CELE_T16A9.5 (Membrane transporter protein) in Caenorhabditis elegans

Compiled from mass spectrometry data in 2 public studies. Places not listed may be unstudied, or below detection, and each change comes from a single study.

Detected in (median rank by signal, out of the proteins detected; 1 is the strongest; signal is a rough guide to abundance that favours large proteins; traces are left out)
* young adult | #3700 of 5400 (1 study)

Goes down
* whole adult C. elegans worms | day 5 vs day 1 of adulthood, wild type | 7.4× (n=4)
* whole adult C. elegans worms | daf-2(e1370) vs wild type, both at day 15 of adulthood | 3.4× (n=4)
* 1-day-old adult Caenorhabditis elegans sek-1 mutant worms | cisplatin (300 ug/ml, 6 h) vs untreated, in sek-1 mutants | 1.6× (n=4)